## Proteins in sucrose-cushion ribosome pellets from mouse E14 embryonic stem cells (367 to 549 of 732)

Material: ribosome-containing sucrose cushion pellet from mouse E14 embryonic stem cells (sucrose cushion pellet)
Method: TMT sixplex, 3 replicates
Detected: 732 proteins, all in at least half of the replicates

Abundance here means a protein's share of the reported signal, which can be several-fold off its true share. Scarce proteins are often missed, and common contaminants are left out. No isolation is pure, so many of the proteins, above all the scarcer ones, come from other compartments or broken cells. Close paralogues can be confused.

367. Mrpl46 (Large ribosomal subunit protein mL46)	0.04%, known location: mitochondrion
368. Pelp1 (Proline-, glutamic acid- and leucine-rich protein 1)	0.039%, known location: nucleus and nucleolus
369. Sf3b1 (Splicing factor 3B subunit 1)	0.039%, known location: nucleus
370. Nemf (Ribosome quality control complex subunit NEMF)	0.038%, known location: cytoplasm and cytosol
371. Eif5b (Eukaryotic translation initiation factor 5B)	0.038%, known location: cytoplasm
372. Trim71 (E3 ubiquitin-protein ligase TRIM71)	0.037%, known location: cytoplasm and p-body
373. Ythdf2 (YTH domain-containing family protein 2)	0.037%, known location: cytoplasm and cytosol
374. Igf2bp3 (Insulin-like growth factor 2 mRNA-binding protein 3)	0.037%, known location: nucleus and cytoplasm
375. Rcc2 (Protein RCC2)	0.037%, known location: nucleus and nucleolus
376. Sf3a3 (Splicing factor 3A subunit 3)	0.037%, known location: nucleus
377. Zc3h15 (Zinc finger CCCH domain-containing protein 15)	0.036%, known location: cytoplasm and nucleus
378. Mrpl47 (Large ribosomal subunit protein uL29m)	0.036%, known location: mitochondrion
379. Vapa (Vesicle-associated membrane protein-associated protein A)	0.036%, known location: endoplasmic reticulum and cell membrane
380. Pds5a (Sister chromatid cohesion protein PDS5 homolog A)	0.036%, known location: nucleus
381. Apobec3 (DNA dC->dU-editing enzyme APOBEC-3)	0.036%, known location: cytoplasm
382. Mrpl28 (Large ribosomal subunit protein bL28m)	0.036%, known location: mitochondrion
383. Ppp2r1a (Serine/threonine-protein phosphatase 2A 65 kDa regulatory subunit A alpha isoform)	0.035%, known location: cytoplasm and nucleus
384. Ddx39b/Ddx39a (Spliceosome RNA helicase Ddx39b)	0.035%, known location: nucleus and cytoplasm
385. Msh6 (DNA mismatch repair protein Msh6)	0.035%, known location: nucleus and chromosome
386. Eif1/Eif1b (Eukaryotic translation initiation factor 1)	0.035%, known location: cytoplasm
387. Nufip2 (FMR1-interacting protein NUFIP2)	0.035%, known location: nucleus and cytoplasm
388. Cfl1 (Cofilin-1)	0.035%, known location: nucleus and cytoplasm
389. Smarcad1 (SWI/SNF-related matrix-associated actin-dependent regulator of chromatin subfamily A containing DEAD/H box 1)	0.034%, known location: nucleus and chromosome
390. Tuba1a (Tubulin alpha-1A chain)	0.034%, known location: cytoplasm and cytoskeleton
391. Mrpl1 (Large ribosomal subunit protein uL1m)	0.034%, known location: mitochondrion
392. Dhx29 (ATP-dependent RNA helicase DHX29)	0.034%, known location: cytoplasm
393. Dync1li1 (Cytoplasmic dynein 1 light intermediate chain 1)	0.033%, known location: cytoplasm and chromosome
394. Ptcd3 (Small ribosomal subunit protein mS39)	0.033%, known location: mitochondrion
395. Erh (Enhancer of rudimentary homolog)	0.033%, known location: nucleus
396. Rpl22l1 (Ribosomal protein eL22-like 1)	0.033%
397. Rad50 (DNA repair protein RAD50)	0.033%, known location: nucleus and chromosome
398. Mrpl35 (Large ribosomal subunit protein bL35m)	0.033%, known location: mitochondrion
399. Usp10 (Ubiquitin carboxyl-terminal hydrolase 10)	0.033%, known location: cytoplasm and nucleus
400. Mtrex (Exosome RNA helicase MTR4)	0.033%, known location: nucleus and nucleoplasm
401. Nipsnap1 (Protein NipSnap homolog 1)	0.032%, known location: mitochondrion
402. Mrpl13 (Large ribosomal subunit protein uL13m)	0.032%, known location: mitochondrion
403. Hdac1 (Histone deacetylase 1)	0.032%, known location: nucleus
404. Senp3 (Sentrin-specific protease 3)	0.032%, known location: nucleus and nucleolus
405. Snrnp200 (U5 small nuclear ribonucleoprotein 200 kDa helicase)	0.031%, known location: nucleus
406. H2ac13/Hist1h2ap/H2ac4/… (Histone H2A type 1-I)	0.031%, known location: nucleus and chromosome
407. Mrps35 (Small ribosomal subunit protein mS35)	0.031%, known location: mitochondrion
408. Atp2a2 (Sarcoplasmic/endoplasmic reticulum calcium ATPase 2)	0.031%, known location: endoplasmic reticulum and sarcoplasmic reticulum membrane
409. Ppib (Peptidyl-prolyl cis-trans isomerase B)	0.031%, known location: endoplasmic reticulum and melanosome
410. Srsf1 (Serine/arginine-rich splicing factor 1)	0.031%, known location: cytoplasm and nucleus
411. Ddost (Dolichyl-diphosphooligosaccharide--protein glycosyltransferase 48 kDa subunit)	0.03%, known location: endoplasmic reticulum
412. Nono (Non-POU domain-containing octamer-binding protein)	0.03%, known location: nucleus and nucleolus
413. Ndufa10 (NADH dehydrogenase [ubiquinone] 1 alpha subcomplex subunit 10, mitochondrial)	0.03%, known location: mitochondrion
414. Mrpl16 (Large ribosomal subunit protein uL16m)	0.03%, known location: mitochondrion
415. Rrp1b (Ribosomal RNA processing protein 1 homolog B)	0.03%, known location: nucleus and nucleolus
416. Mrpl38 (Large ribosomal subunit protein mL38)	0.03%, known location: mitochondrion
417. Rbm39 (RNA-binding protein 39)	0.03%, known location: nucleus
418. Psmd5 (26S proteasome non-ATPase regulatory subunit 5)	0.029%
419. Mrpl20 (Large ribosomal subunit protein bL20m)	0.029%, known location: mitochondrion
420. Fmr1 (Fragile X messenger ribonucleoprotein 1)	0.029%, known location: cytoplasm and cytoplasmic ribonucleoprotein granule
421. Nsf (Vesicle-fusing ATPase)	0.029%, known location: cytoplasm
422. Usp7 (Ubiquitin carboxyl-terminal hydrolase 7)	0.029%, known location: nucleus and cytoplasm
423. Ybx1 (Y-box-binding protein 1)	0.029%, known location: cytoplasm and nucleus
424. Hnrnpa1 (Heterogeneous nuclear ribonucleoprotein A1)	0.029%, known location: nucleus and cytoplasm
425. Sec61a1/Sec61a2 (Protein transport protein Sec61 subunit alpha isoform 1)	0.029%, known location: endoplasmic reticulum
426. Psme4 (Proteasome activator complex subunit 4)	0.029%, known location: cytoplasm and cytosol
427. Ubr5 (E3 ubiquitin-protein ligase UBR5)	0.029%, known location: nucleus and cytoplasm
428. Tubb2b/Tubb2a (Tubulin beta-2B chain)	0.029%, known location: cytoplasm and cytoskeleton
429. Mrpl24 (Large ribosomal subunit protein uL24m)	0.028%, known location: mitochondrion
430. Mcm7 (DNA replication licensing factor MCM7)	0.028%, known location: nucleus and chromosome
431. Csnk2a2 (Casein kinase II subunit alpha')	0.028%, known location: nucleus and cytoplasm
432. Birc6 (Dual E2 ubiquitin-conjugating enzyme/E3 ubiquitin-protein ligase BIRC6)	0.028%, known location: Golgi and endosome
433. Tmpo (Lamina-associated polypeptide 2, isoforms alpha/zeta)	0.028%, known location: nucleus and chromosome
434. Rfc2 (Replication factor C subunit 2)	0.027%, known location: nucleus
435. Eif4a3 (Eukaryotic initiation factor 4A-III)	0.027%, known location: nucleus and cytoplasm
436. Ubr4 (E3 ubiquitin-protein ligase UBR4)	0.027%, known location: cytoplasm and cytoskeleton
437. Ddx20 (Probable ATP-dependent RNA helicase DDX20)	0.027%, known location: cytoplasm and nucleus
438. Dnajc21 (DnaJ homolog subfamily C member 21)	0.027%, known location: cytoplasm and nucleus
439. Dap3 (Small ribosomal subunit protein mS29)	0.027%, known location: mitochondrion
440. Trmt1l (tRNA (guanine(27)-N(2))-dimethyltransferase)	0.027%, known location: nucleus and nucleolus
441. Mrpl27 (Large ribosomal subunit protein bL27m)	0.027%, known location: mitochondrion
442. Glud1 (Glutamate dehydrogenase 1, mitochondrial)	0.026%, known location: mitochondrion and endoplasmic reticulum
443. Supt16h (FACT complex subunit SPT16)	0.026%, known location: nucleus and chromosome
444. Hspa14 (Heat shock 70 kDa protein 14)	0.026%, known location: cytoplasm and cytosol
445. Rfc5 (Replication factor C subunit 5)	0.026%, seen in 2 of 3, known location: nucleus
446. Srsf2 (Serine/arginine-rich splicing factor 2)	0.026%, seen in 2 of 3, known location: nucleus and nucleoplasm
447. H1-1 (Histone H1.1)	0.026%, known location: nucleus and chromosome
448. Alyref (THO complex subunit 4)	0.026%, known location: nucleus and cytoplasm
449. Tnpo3 (Transportin-3)	0.025%, known location: nucleus and cytoplasm
450. Actr1b (Beta-centractin)	0.025%, known location: cytoplasm and cytoskeleton
451. Mcm6 (DNA replication licensing factor MCM6)	0.025%, known location: nucleus and chromosome
452. Bcas2 (Pre-mRNA-splicing factor SPF27)	0.025%, known location: nucleus and nucleolus
453. Btf3l4 (Transcription factor BTF3 homolog 4)	0.025%
454. Srrt (Serrate RNA effector molecule homolog)	0.025%, known location: nucleus and nucleoplasm
455. Mrps9 (Small ribosomal subunit protein uS9m)	0.025%, known location: mitochondrion
456. Brix1 (Ribosome biogenesis protein BRX1 homolog)	0.024%, known location: nucleus and nucleolus
457. Mrpl2 (Large ribosomal subunit protein uL2m)	0.024%, known location: mitochondrion
458. Xrcc5 (X-ray repair cross-complementing protein 5)	0.024%, known location: nucleus and nucleolus
459. Ndufa5 (NADH dehydrogenase [ubiquinone] 1 alpha subcomplex subunit 5)	0.024%, known location: mitochondrion
460. Mrpl44 (Large ribosomal subunit protein mL44)	0.024%, seen in 2 of 3, known location: mitochondrion
461. Dhx30 (ATP-dependent RNA helicase DHX30)	0.024%, seen in 2 of 3, known location: cytoplasm and mitochondrion
462. Mrpl21 (Large ribosomal subunit protein bL21m)	0.024%, known location: mitochondrion
463. Smarce1 (SWI/SNF-related matrix-associated actin-dependent regulator of chromatin subfamily E member 1)	0.024%, known location: nucleus
464. Smc4 (Structural maintenance of chromosomes protein 4)	0.024%, known location: nucleus and cytoplasm
465. Rfc1 (Replication factor C subunit 1)	0.024%, known location: nucleus
466. Eif2b5 (Translation initiation factor eIF2B subunit epsilon)	0.024%, known location: cytoplasm and cytosol
467. Exosc4 (Exosome complex component RRP41)	0.024%, known location: cytoplasm and nucleus
468. Prdx1 (Peroxiredoxin-1)	0.023%, known location: cytoplasm
469. Rrp12 (RRP12-like protein)	0.023%, known location: nucleus and nucleolus
470. Nmt2 (Glycylpeptide N-tetradecanoyltransferase 2)	0.023%, known location: cytoplasm and membrane
471. Larp1 (La-related protein 1)	0.023%, seen in 2 of 3, known location: cytoplasm and cytoplasmic granule
472. Magohb/Magoh (Protein mago nashi homolog 2)	0.023%, known location: nucleus
473. Hmgb2 (High mobility group protein B2)	0.023%, known location: nucleus and chromosome
474. Eif2b1 (Translation initiation factor eIF2B subunit alpha)	0.023%, known location: cytoplasm and cytosol
475. Mrpl50 (Large ribosomal subunit protein mL50)	0.023%, known location: mitochondrion
476. Lrrc59 (Leucine-rich repeat-containing protein 59)	0.023%, known location: microsome membrane and endoplasmic reticulum
477. Eif4b (Eukaryotic translation initiation factor 4B)	0.023%
478. Cope (Coatomer subunit epsilon)	0.023%, known location: cytoplasm and Golgi
479. Atxn10 (Ataxin-10)	0.023%, known location: cytoplasm and perinuclear region
480. Trim25 (E3 ubiquitin/ISG15 ligase TRIM25)	0.023%, known location: cytoplasm and stress granule
481. Actl6a (Actin-like protein 6A)	0.023%, known location: nucleus
482. Ddx24 (ATP-dependent RNA helicase DDX24)	0.022%, known location: cytoplasm and nucleus
483. Atp5pf (ATP synthase peripheral stalk subunit F6, mitochondrial)	0.022%, seen in 2 of 3, known location: mitochondrion
484. Gtpbp4 (GTP-binding protein 4)	0.022%, known location: nucleus and nucleolus
485. Elp3 (Elongator complex protein 3)	0.022%, known location: cytoplasm and nucleus
486. Farsb (Phenylalanine--tRNA ligase beta subunit)	0.022%, known location: cytoplasm
487. Ivns1abp (Influenza virus NS1A-binding protein homolog)	0.022%, known location: cytoplasm and cytoskeleton
488. Exosc9 (Exosome complex component RRP45)	0.022%, known location: cytoplasm and nucleus
489. Arid1a (AT-rich interactive domain-containing protein 1A)	0.022%, known location: nucleus
490. Rpn1 (Dolichyl-diphosphooligosaccharide--protein glycosyltransferase subunit 1)	0.022%, known location: endoplasmic reticulum
491. Ctnnd1 (Catenin delta-1)	0.022%, known location: cell junction and adherens junction
492. Ddx3x/D1Pas1 (ATP-dependent RNA helicase DDX3X)	0.022%, seen in 2 of 3, known location: cell membrane and nucleus
493. Strbp (Spermatid perinuclear RNA-binding protein)	0.022%, known location: cytoplasm and cytoskeleton
494. Lrpprc (Leucine-rich PPR motif-containing protein, mitochondrial)	0.021%, known location: mitochondrion and nucleus
495. Ndufs3 (NADH dehydrogenase [ubiquinone] iron-sulfur protein 3, mitochondrial)	0.021%, known location: mitochondrion
496. Adrm1 (Proteasomal ubiquitin receptor ADRM1)	0.021%, known location: cytoplasm and nucleus
497. Rpl10l (Large ribosomal subunit protein uL16-like)	0.021%, known location: cytoplasm
498. Mrpl57 (Large ribosomal subunit protein mL63)	0.021%, known location: mitochondrion
499. Mrpl41 (Large ribosomal subunit protein mL41)	0.021%, known location: mitochondrion
500. Umps (Uridine 5'-monophosphate synthase)	0.021%
501. Wdr77 (Methylosome protein WDR77)	0.02%, known location: nucleus and cytoplasm
502. Ebna1bp2 (Probable rRNA-processing protein EBP2)	0.02%, known location: nucleus and nucleolus
503. Smarca4 (SWI/SNF-related matrix-associated actin-dependent regulator of chromatin subfamily A member 4)	0.02%, known location: nucleus
504. Ppp4c (Serine/threonine-protein phosphatase 4 catalytic subunit)	0.02%, known location: cytoplasm and nucleus
505. Abcf1 (ATP-binding cassette sub-family F member 1)	0.02%, known location: cytoplasm and nucleus
506. Mrpl9 (Large ribosomal subunit protein bL9m)	0.02%, known location: mitochondrion
507. Psip1 (PC4 and SFRS1-interacting protein)	0.02%, known location: nucleus
508. Mrpl30 (Large ribosomal subunit protein uL30m)	0.02%, known location: mitochondrion
509. Npm3 (Nucleoplasmin-3)	0.02%, known location: nucleus and nucleolus
510. Dnaja2 (DnaJ homolog subfamily A member 2)	0.02%, known location: membrane
511. Mrps28 (Small ribosomal subunit protein bS1m)	0.019%, seen in 2 of 3, known location: mitochondrion
512. Atp5mg (ATP synthase F(0) complex subunit g, mitochondrial)	0.019%, seen in 2 of 3, known location: mitochondrion
513. Hspe1 (10 kDa heat shock protein, mitochondrial)	0.019%, seen in 2 of 3, known location: mitochondrion
514. Polr1d (DNA-directed RNA polymerases I and III subunit RPAC2)	0.019%, known location: nucleus and nucleolus
515. Mrps30 (Large ribosomal subunit protein mL65)	0.019%, known location: mitochondrion
516. Map1b (Microtubule-associated protein 1B)	0.019%, known location: cytoplasm and cytoskeleton
517. Nat10 (RNA cytidine acetyltransferase)	0.019%, known location: nucleus and nucleolus
518. Prpf4 (U4/U6 small nuclear ribonucleoprotein Prp4)	0.019%, known location: nucleus
519. Smarca5 (SWI/SNF-related matrix-associated actin-dependent regulator of chromatin subfamily A member 5)	0.019%, known location: nucleus and chromosome
520. Pdcd4 (Programmed cell death protein 4)	0.019%, known location: nucleus and cytoplasm
521. Dbt (Lipoamide acyltransferase component of branched-chain alpha-keto acid dehydrogenase complex, mitochondrial)	0.018%, known location: mitochondrion
522. Eef1e1 (Eukaryotic translation elongation factor 1 epsilon-1)	0.018%, known location: cytoplasm and nucleus
523. Mrpl40 (Large ribosomal subunit protein mL40)	0.018%, known location: mitochondrion
524. Nop58 (Nucleolar protein 58)	0.018%, known location: nucleus and nucleolus
525. Eno1 (Alpha-enolase)	0.018%, known location: cytoplasm and cell membrane
526. Wdtc1 (WD and tetratricopeptide repeats protein 1)	0.018%
527. Elp1 (Elongator complex protein 1)	0.018%, known location: cytoplasm and nucleus
528. Mrpl51 (Large ribosomal subunit protein mL51)	0.018%, known location: mitochondrion
529. Ccdc124 (Coiled-coil domain-containing protein 124)	0.017%, known location: cytoplasm and cytoskeleton
530. Akap12 (A-kinase anchor protein 12)	0.017%, seen in 2 of 3, known location: cytoplasm and cytoskeleton
531. Rpap3 (RNA polymerase II-associated protein 3)	0.017%
532. Mrpl12 (Large ribosomal subunit protein bL12m)	0.017%, known location: mitochondrion
533. Top3b (DNA topoisomerase 3-beta-1)	0.017%
534. Ndufa9 (NADH dehydrogenase [ubiquinone] 1 alpha subcomplex subunit 9, mitochondrial)	0.017%, seen in 2 of 3, known location: mitochondrion
535. Rfc4 (Replication factor C subunit 4)	0.017%, known location: nucleus
536. Tubg2/Tubg1 (Tubulin gamma-2 chain)	0.017%, seen in 2 of 3, known location: cytoplasm and cytoskeleton
537. Srp9 (Signal recognition particle 9 kDa protein)	0.017%, known location: cytoplasm
538. Cox5b (Cytochrome c oxidase subunit 5B, mitochondrial)	0.017%, seen in 2 of 3, known location: mitochondrion
539. Erlin2/Erlin1 (Erlin-2)	0.017%, seen in 2 of 3, known location: endoplasmic reticulum
540. Msh2 (DNA mismatch repair protein Msh2)	0.017%, seen in 2 of 3, known location: nucleus and chromosome
541. Srsf5 (Serine/arginine-rich splicing factor 5)	0.017%, known location: nucleus
542. Cdc5l (Cell division cycle 5-like protein)	0.017%, known location: nucleus and cytoplasm
543. Elp2 (Elongator complex protein 2)	0.016%, known location: cytoplasm and nucleus
544. Ctnnb1/Jup (Catenin beta-1)	0.016%, known location: cytoplasm and nucleus
545. Prpsap2 (Phosphoribosyl pyrophosphate synthase-associated protein 2)	0.016%
546. Naa15 (N-alpha-acetyltransferase 15, NatA auxiliary subunit)	0.016%, known location: cytoplasm and nucleus
547. Mrps25 (Small ribosomal subunit protein mS25)	0.016%, known location: mitochondrion
548. Seh1l (Nucleoporin SEH1)	0.016%, known location: chromosome and centromere
549. Rfc3 (Replication factor C subunit 3)	0.016%, known location: nucleus